# SIN3A SIN3 transcription regulator family member A, Chlorocebus sabaeus

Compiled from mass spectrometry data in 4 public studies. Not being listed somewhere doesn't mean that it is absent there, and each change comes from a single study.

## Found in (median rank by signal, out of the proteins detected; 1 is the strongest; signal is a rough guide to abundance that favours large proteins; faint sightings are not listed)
Vero E6 cells; rank 1500 of 5100 (2 studies, 610 to 2400)
Vero E6 cells (Chlorocebus sabaeus with Severe acute respiratory syndrome coronavirus 2); rank 1800 of 4400 (3 studies, 770 to 2700)
COS-7 cells; rank 2400 of 7900 (1 study)